# Aspg, 60 kDa lysophospholipase, Rattus norvegicus

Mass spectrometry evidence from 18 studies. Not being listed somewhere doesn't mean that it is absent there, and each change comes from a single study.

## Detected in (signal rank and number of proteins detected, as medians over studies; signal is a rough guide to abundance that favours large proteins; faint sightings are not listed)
- urine; rank 590 of 1900 (1 study)
- liver; rank 1100 of 3300 (13 studies, middle half 790 to 1200)
- kidney; rank 1500 of 5100 (5 studies, 860 to 4400)
- primary hepatocytes; rank 1400 of 2200 (1 study)
- lung; rank 2400 of 5100 (1 study)
- kidney tubules; rank 4100 of 5900 (1 study)

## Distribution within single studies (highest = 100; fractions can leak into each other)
- kidney 100, lung 52

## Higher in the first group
- NHE6 knockout vs wild type [hippocampus of young (1.5-month-old) male rats]: 1.4x (n=7)
- NHE6 knockout vs wild type [hippocampus of 8.5-month-old male rats]: 1.8x (n=7)

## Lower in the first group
- pregnancy (day 18 of gestation) vs non-pregnant [liver of adult female Wistar rats]: 2.4x (n=7)

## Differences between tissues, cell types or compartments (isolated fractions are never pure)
- brain vs liver [Rattus norvegicus]: quantified only in liver (n=3)
- kidney vs lung [Rattus norvegicus]: quantified only in kidney (n=8, technical repeats)
- liver vs brain [Rattus norvegicus]: quantified only in liver (n=8, technical repeats)
- lung vs kidney [Rattus norvegicus]: 1.9x lower (n=4)
- testis vs liver, both fresh frozen [Rattus norvegicus]: quantified only in liver frozen (n=4)
- testis vs liver [Rattus norvegicus]: quantified only in liver (n=3)